4-Hydroxymandelonitrile

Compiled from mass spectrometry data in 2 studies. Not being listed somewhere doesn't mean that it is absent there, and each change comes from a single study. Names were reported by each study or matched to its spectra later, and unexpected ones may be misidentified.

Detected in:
fruit (Eriobotrya japonica): 1 study
small intestine lumen (microbial community with Homo sapiens): 1 study
stool (microbial community with Homo sapiens): 1 study